Small-molecule content of whole brain hemisphere from euthermic Syrian hamsters by GC-MS

The whole right brain hemisphere was taken from adult male Syrian hamsters (Mesocricetus auratus) housed at 23 °C. These non-hibernating animals served as the euthermic controls in a study comparing brain metabolism during torpor and arousal. Tissue was extracted with cold methanol/water and MTBE, then methoximated and silylated before gas chromatography–mass spectrometry.

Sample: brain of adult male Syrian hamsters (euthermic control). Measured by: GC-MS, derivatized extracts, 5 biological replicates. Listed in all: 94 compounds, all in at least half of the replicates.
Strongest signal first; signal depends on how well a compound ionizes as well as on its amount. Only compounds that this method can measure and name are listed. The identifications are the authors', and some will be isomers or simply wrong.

1. Phosphoric acid
2. Cholesterol
3. Aspartic acid
4. Glutamic acid
5. MG 16:0
6. Pyroglutamic acid
7. Creatinine
8. myo-Inositol
9. Glycerol
10. Caprylic acid
11. Stearic acid
12. Glycine
13. Hypoxanthine
14. Lactic acid
15. Sarcosine
16. Alanine
17. Uric acid
18. 4-Guanidinobutyric acid
19. Serine
20. Ethanolamine
21. Palmitic acid
22. GABA
23. Oleic acid
24. trans-4-Hydroxyproline
25. Galactose
26. Glucose 6-phosphate
27. Proline
28. Fumaric acid
29. 11-Octadecenoic acid
30. Xanthine
31. Pyrophosphate
32. Urea
33. Uracil
34. 3-Aminodihydro-2(3H)-furanone
35. Valine
36. Threonine
37. Malic acid
38. Tyrosine
39. Arachidonic acid
40. Nicotinamide
41. Adenosine
42. Isoleucine
43. 3-Methyl-2-oxobutanoic acid
44. Leucine
45. N-Acetylaspartic acid
46. Oxalic acid
47. 2-Pyrrolidinone
48. Phenylalanine
49. Inosine
50. Fructose
51. 1-Methylnicotinamide
52. Beta-alanine
53. Citric acid
54. Glycolic acid
55. Malonic acid
56. Sorbose
57. Acetoacetic acid
58. Aminomalonic acid
59. Phosphoethanolamine
60. scyllo-Inositol
61. Glucopyranose
62. Glyceric acid
63. Lysine
64. Glutamine
65. Tryptophan
66. allo-Inositol
67. Succinic acid
68. Threonic acid
69. Glycerol 1-phosphate
70. Asparagine
71. Ornithine
72. Mannitol
73. Ribulose 5-phosphate
74. O-Phosphoserine
75. 2-Keto-gluconic acid
76. 3-Hydroxypyridine
77. Heptadecanoic acid
78. Arachidic acid
79. Myristic acid
80. Fucopyranose
81. Hypotaurine
82. Ribonic acid gamma-lactone
83. Pyruvic acid
84. Lactamide
85. Glucoheptonic acid
86. Dihydroxyacetone phosphate
87. Threitol
88. Arabitol
89. Fumaric acid or Maleic acid
90. 2,3-Dihydroxypyridine
91. Threose
92. 3-Hydroxy-3-methylglutaric acid
93. Putrescine
94. Histidine

Cholesterol, the main sterol of myelin, ranks near the top alongside the amino acid neurotransmitters aspartate and glutamate and the glial osmolyte myo-inositol, which fits nervous tissue. GABA, glycine and creatinine are also prominent. Under silylation, glutamate and glutamine partly cyclize to pyroglutamic acid, and phosphorylated metabolites can release free phosphate, so those two readings partly reflect other compounds.